NUDT13, NAD(+) diphosphatase, Bos taurus

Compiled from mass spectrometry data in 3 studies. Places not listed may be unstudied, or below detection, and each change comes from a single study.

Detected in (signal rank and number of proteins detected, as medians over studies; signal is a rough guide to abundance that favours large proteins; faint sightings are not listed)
kidney: rank 1800 of 5200 (1 study)
granulosa cells: rank 1800 of 4100 (1 study)

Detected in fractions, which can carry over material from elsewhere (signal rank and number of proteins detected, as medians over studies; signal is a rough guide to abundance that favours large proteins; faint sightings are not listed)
heart, mitochondria: rank 990 of 3500 (1 study)